Smg8 (Nonsense-mediated mRNA decay factor SMG8) in Rattus norvegicus

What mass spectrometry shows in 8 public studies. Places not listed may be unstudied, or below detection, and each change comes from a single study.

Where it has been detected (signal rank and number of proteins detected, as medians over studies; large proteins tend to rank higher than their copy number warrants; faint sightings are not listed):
- INS-1E cells; #1900 of 10000 (1 study)
- spinal cord; #2000 of 7100 (1 study)
- heart primordium; #3000 of 7200 (1 study)
- R28 cells; #2300 of 4200 (1 study)
- heart; #3700 of 6700 (1 study)
- primitive heart tube; #3900 of 7100 (1 study)
- liver; #3500 of 5200 (2 studies, 2100 to 4900)
- NR8383 cells; #4000 of 6000 (1 study)

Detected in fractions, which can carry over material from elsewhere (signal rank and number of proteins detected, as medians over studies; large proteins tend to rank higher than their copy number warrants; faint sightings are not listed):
- INS-1E cells, membranes; #1100 of 9300 (1 study)
- INS-1E cells, cytoplasm; #1800 of 6800 (1 study)
- INS-1E cells, nucleus; #2700 of 9300 (1 study)

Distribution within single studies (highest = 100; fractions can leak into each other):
- fractions of INS-1E cells: membranes 100, whole 51, cytoplasm 50, nucleus 29

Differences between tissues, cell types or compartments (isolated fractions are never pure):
- Rattus norvegicus INS-1E cells | membrane fraction vs total lysate | 1.6x higher (n=3)
- Rattus norvegicus INS-1E cells | nucleus vs total lysate | 1.8x lower (n=3)